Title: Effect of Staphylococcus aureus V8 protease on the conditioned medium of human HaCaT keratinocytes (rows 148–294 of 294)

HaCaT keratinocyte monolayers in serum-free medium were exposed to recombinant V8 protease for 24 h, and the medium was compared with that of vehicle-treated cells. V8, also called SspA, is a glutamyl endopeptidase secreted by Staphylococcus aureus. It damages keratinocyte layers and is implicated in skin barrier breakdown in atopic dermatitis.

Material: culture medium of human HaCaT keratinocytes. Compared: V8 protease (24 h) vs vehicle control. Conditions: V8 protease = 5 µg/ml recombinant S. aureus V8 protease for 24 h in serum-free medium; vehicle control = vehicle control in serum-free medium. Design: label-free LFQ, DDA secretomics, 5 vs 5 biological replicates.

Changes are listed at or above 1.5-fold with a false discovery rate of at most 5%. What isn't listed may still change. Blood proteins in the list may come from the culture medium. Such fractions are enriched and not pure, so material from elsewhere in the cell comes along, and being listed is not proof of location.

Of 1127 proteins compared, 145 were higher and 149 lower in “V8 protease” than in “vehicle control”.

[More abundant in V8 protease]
gene	accession	protein_name	fold_change	consistent_replicates
ATP5PO	P48047	ATP synthase peripheral stalk subunit OSCP, mitochondrial	2.2x	5/5
APLP2	Q06481	Amyloid beta precursor like protein 2	2.2x	5/5
PPP1R7	Q15435	Protein phosphatase 1 regulatory subunit 7	2.1x	5/5
CCT7	Q99832	T-complex protein 1 subunit eta	2.1x	5/5
UBE2N/UBE2NL	P61088	Ubiquitin-conjugating enzyme E2 N	2.1x	5/5
FAT2	Q9NYQ8	Protocadherin Fat 2	2.1x	5/5
TOMM70	O94826	Mitochondrial import receptor subunit TOM70	2.1x	5/5
PTPRS	Q13332	Receptor-type tyrosine-protein phosphatase S	2.1x	5/5
BLVRB	P30043	Flavin reductase (NADPH)	2.1x	5/5
PRDX2	P32119	Peroxiredoxin-2	2.1x	5/5
SNU13	P55769	NHP2-like protein 1	2.1x	5/5
RANGAP1	P46060	Ran GTPase-activating protein 1	2.1x	5/5
NAA50	Q9GZZ1	N-alpha-acetyltransferase 50	2x	5/5
JUP	P14923	Junction plakoglobin	2x	5/5
PXN	P49023	Paxillin	2x	4/4
FGFBP1	Q14512	Fibroblast growth factor-binding protein 1	2x	5/5
HNRNPL	P14866	Heterogeneous nuclear ribonucleoprotein L	2x	5/5
SUPT16H	Q9Y5B9	FACT complex subunit SPT16	2x	5/5
ADAMTSL4	Q6UY14	ADAMTS-like protein 4	2x	5/5
PKP1	Q13835	Plakophilin-1	2x	5/5
AARS1	P49588	Alanine--tRNA ligase, cytoplasmic	2x	5/5
RACK1	P63244	Small ribosomal subunit protein RACK1	2x	5/5
SEMA4B	Q9NPR2	Semaphorin-4B	2x	5/5
H1-0	P07305	Histone H1.0	1.9x	5/5
KHDRBS1	Q07666	KH domain-containing, RNA-binding, signal transduction-associated protein 1	1.9x	5/5
ATP5F1A	P25705	ATP synthase F(1) complex subunit alpha, mitochondrial	1.9x	5/5
HNRNPUL2	Q1KMD3	Heterogeneous nuclear ribonucleoprotein U-like protein 2	1.9x	5/5
EFNB1	P98172	Ephrin-B1	1.9x	5/5
PCBP2	Q15366	Poly(rC)-binding protein 2	1.9x	5/5
MAT2A	P31153	S-adenosylmethionine synthase isoform type-2	1.9x	5/5
CTNNA1	P35221	Catenin alpha-1	1.9x	5/5
SNRPN/SNRPB	P63162	Small nuclear ribonucleoprotein-associated protein N	1.9x	5/5
XRCC6	P12956	X-ray repair cross-complementing protein 6	1.9x	5/5
CD44	P16070	CD44 antigen	1.9x	5/5
SNRPE	P62304	Small nuclear ribonucleoprotein E	1.8x	5/5
RBM8A	Q9Y5S9	RNA-binding protein 8A	1.8x	5/5
KRT7	P08729	Keratin, type II cytoskeletal 7	1.8x	4/5
KRT5	P13647	Keratin, type II cytoskeletal 5	1.8x	5/5
DLD	P09622	Dihydrolipoyl dehydrogenase, mitochondrial	1.8x	5/5
PPP2R1A	P30153	Serine/threonine-protein phosphatase 2A 65 kDa regulatory subunit A alpha isoform	1.8x	5/5
H2AC14/H2AC12/H2AC11	Q99878	Histone H2A type 1-J	1.8x	5/5
MVP	Q14764	Major vault protein	1.8x	5/5
RBBP4	Q09028	Histone-binding protein RBBP4	1.8x	5/5
SEMA3A	Q14563	Semaphorin-3A	1.7x	5/5
RUVBL1	Q9Y265	RuvB-like 1	1.7x	5/5
RAN	P62826	GTP-binding nuclear protein Ran	1.7x	5/5
KRT13	P13646	Keratin, type I cytoskeletal 13	1.7x	5/5
DDX39B/DDX39A	Q13838	Spliceosome RNA helicase DDX39B	1.7x	4/4
PCBP1	Q15365	Poly(rC)-binding protein 1	1.7x	5/5
ACTB/ACTG1	P60709	Actin, cytoplasmic 1	1.7x	5/5
CCT2	P78371	T-complex protein 1 subunit beta	1.6x	5/5
HNRNPH1/HNRNPH2	P31943	Heterogeneous nuclear ribonucleoprotein H	1.6x	5/5
PRPF19	Q9UMS4	Pre-mRNA-processing factor 19	1.6x	5/5
LGALS1	P09382	Galectin-1	1.6x	5/5
ACTA1/ACTC1/ACTG2/…	P68133	Actin, alpha skeletal muscle	1.6x	5/5
HNRNPM	P52272	Heterogeneous nuclear ribonucleoprotein M	1.6x	5/5
CKMT1A	P12532	Creatine kinase U-type, mitochondrial	1.6x	5/5
GSTP1	P09211	Glutathione S-transferase P	1.6x	5/5
AIMP1	Q12904	Aminoacyl tRNA synthase complex-interacting multifunctional protein 1	1.6x	5/5
TKT	P29401	Transketolase	1.6x	5/5
TRIM29	Q14134	Tripartite motif-containing protein 29	1.6x	5/5
H1-5	P16401	Histone H1.5	1.6x	5/5
SPINT1	O43278	Kunitz-type protease inhibitor 1	1.6x	4/5
RPL27	P61353	Large ribosomal subunit protein eL27	1.6x	5/5
COX5B	P10606	Cytochrome c oxidase subunit 5B, mitochondrial	1.6x	5/5
KRT15	P19012	Keratin, type I cytoskeletal 15	1.6x	5/5
HSPA9	P38646	Stress-70 protein, mitochondrial	1.6x	5/5
PHGDH	O43175	D-3-phosphoglycerate dehydrogenase	1.5x	5/5
KRT17	Q04695	Keratin, type I cytoskeletal 17	1.5x	5/5
H1-3	P16402	Histone H1.3	1.5x	5/5
HSPD1	P10809	60 kDa heat shock protein, mitochondrial	1.5x	5/5
LGALS7	P47929	Galectin-7	1.5x	5/5

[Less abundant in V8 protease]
gene	accession	description	fold_change	consistent_replicates
SSB	P05455	Lupus La protein	3x	4/4
GTF2F1	P35269	General transcription factor IIF subunit 1	3x	2/2
CXCL16	Q9H2A7	C-X-C motif chemokine 16	3x	5/5
TBCA	O75347	Tubulin-specific chaperone A	2.9x	5/5
CANT1	Q8WVQ1	Soluble calcium-activated nucleotidase 1	2.9x	3/3
NUMA1	Q14980	Nuclear mitotic apparatus protein 1	2.9x	5/5
TPM2	P07951	Tropomyosin beta chain	2.9x	3/3
CXCL1	P09341	Growth-regulated alpha protein	2.9x	4/5
PAK2	Q13177	Serine/threonine-protein kinase PAK 2	2.8x	5/5
PTMA	P06454	Prothymosin alpha	2.8x	5/5
HLA-C	P10321	HLA class I histocompatibility antigen, C alpha chain	2.8x	5/5
CROCC	Q5TZA2	Rootletin	2.8x	5/5
ANXA5	P08758	Annexin A5	2.7x	5/5
EDIL3	O43854	EGF-like repeat and discoidin I-like domain-containing protein 3	2.7x	5/5
GM2A	P17900	Ganglioside GM2 activator	2.7x	4/4
HNRNPR	O43390	Heterogeneous nuclear ribonucleoprotein R	2.7x	4/4
CLTB	P09497	Clathrin light chain B	2.7x	4/4
FBN2	P35556	Fibrillin-2	2.7x	3/3
PNPO	Q9NVS9	Pyridoxine-5'-phosphate oxidase	2.6x	3/3
RANBP1	P43487	Ran-specific GTPase-activating protein	2.6x	4/4
MANF	P55145	Mesencephalic astrocyte-derived neurotrophic factor	2.6x	5/5
SGTA	O43765	Small glutamine-rich tetratricopeptide repeat-containing protein alpha	2.5x	5/5
HSPA4	P34932	Heat shock 70 kDa protein 4	2.5x	5/5
EIF2S2	P20042	Eukaryotic translation initiation factor 2 subunit 2	2.5x	5/5
CTSV	O60911	Cathepsin L2	2.5x	5/5
CTTN	Q14247	Src substrate cortactin	2.4x	5/5
NPEPPS	P55786	Puromycin-sensitive aminopeptidase	2.4x	4/4
RRBP1	Q9P2E9	Ribosome-binding protein 1	2.4x	5/5
PIN4	Q9Y237	Peptidyl-prolyl cis-trans isomerase NIMA-interacting 4	2.4x	3/3
CDH13	P55290	Cadherin-13	2.3x	5/5
DCTN2	Q13561	Dynactin subunit 2	2.3x	4/4
CALU	O43852	Calumenin	2.3x	5/5
PCDH1	Q08174	Protocadherin-1	2.3x	5/5
EZR	P15311	Ezrin	2.3x	5/5
RPS15	P62841	Small ribosomal subunit protein uS19	2.2x	4/4
ERO1A	Q96HE7	ERO1-like protein alpha	2.2x	4/4
PFDN6	O15212	Prefoldin subunit 6	2.2x	4/4
PFDN2	Q9UHV9	Prefoldin subunit 2	2.2x	5/5
H2BC21/H2BC3/H2BC17	Q16778	Histone H2B type 2-E	2.2x	4/4
EIF3B	P55884	Eukaryotic translation initiation factor 3 subunit B	2.1x	3/3
ANP32A	P39687	Acidic leucine-rich nuclear phosphoprotein 32 family member A	2.1x	5/5
ARHGDIA	P52565	Rho GDP-dissociation inhibitor 1	2.1x	5/5
CD59	P13987	CD59 glycoprotein	2.1x	5/5
CDH3	P22223	Cadherin-3	2.1x	5/5
DPP3	Q9NY33	Dipeptidyl peptidase 3	2.1x	4/4
LMAN2	Q12907	Vesicular integral-membrane protein VIP36	2.1x	3/3
GAS6	Q14393	Growth arrest-specific protein 6	2.1x	5/5
TPM4	P67936	Tropomyosin alpha-4 chain	2.1x	5/5
LAD1	O00515	Ladinin-1	1.9x	4/4
HLA-A	P04439	HLA class I histocompatibility antigen, A alpha chain	1.9x	5/5
P4HB	P07237	Protein disulfide-isomerase	1.9x	4/5
HSP90AB2P	Q58FF8	Putative heat shock protein HSP 90-beta 2	1.8x	5/5
LAMC1	P11047	Laminin subunit gamma-1	1.8x	5/5
SSRP1	Q08945	FACT complex subunit SSRP1	1.8x	4/4
TPT1	P13693	Translationally-controlled tumor protein	1.8x	5/5
SPON2	Q9BUD6	Spondin-2	1.8x	5/5
SPARC	P09486	SPARC	1.8x	5/5
TPR	P12270	Nucleoprotein TPR	1.8x	5/5
SEPTIN7	Q16181	Septin-7	1.8x	5/5
IGFBP6	P24592	Insulin-like growth factor-binding protein 6	1.7x	5/5
ADAM10	O14672	Disintegrin and metalloproteinase domain-containing protein 10	1.7x	5/5
TMOD3	Q9NYL9	Tropomodulin-3	1.7x	4/4
SLC3A2	P08195	Amino acid transporter heavy chain SLC3A2	1.7x	5/5
CCT8	P50990	T-complex protein 1 subunit theta	1.7x	5/5
EIF3A	Q14152	Eukaryotic translation initiation factor 3 subunit A	1.7x	5/5
PRKCSH	P14314	Glucosidase 2 subunit beta	1.7x	5/5
NHERF1	O14745	Na(+)/H(+) exchange regulatory cofactor NHE-RF1	1.7x	4/5
HSPH1	Q92598	Heat shock protein 105 kDa	1.7x	5/5
PSMB7	Q99436	Proteasome subunit beta type-7	1.6x	5/5
DUT	P33316	Deoxyuridine 5'-triphosphate nucleotidohydrolase, mitochondrial	1.6x	5/5
GOT1	P17174	Aspartate aminotransferase, cytoplasmic	1.6x	5/5
NCL	P19338	Nucleolin	1.6x	5/5
CLSTN1	O94985	Calsyntenin-1	1.6x	5/5
MTPN	P58546	Myotrophin	1.6x	5/5
VCP	P55072	Transitional endoplasmic reticulum ATPase	1.5x	5/5